# GATOR2 complex protein WDR24 (Wdr24) in Rattus norvegicus

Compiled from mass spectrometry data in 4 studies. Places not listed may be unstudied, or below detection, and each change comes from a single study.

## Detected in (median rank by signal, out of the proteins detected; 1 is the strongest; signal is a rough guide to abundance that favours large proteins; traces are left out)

• right atrium	#2700 of 5700 (1 study)
• left ventricle	#2700 of 5400 (1 study)
• left atrium	#3200 of 5600 (1 study)
• right ventricle	#3600 of 5300 (1 study)
• hippocampus	#4400 of 7300 (2 studies, 3300 to 5500)
• heart primordium	#4900 of 7200 (1 study)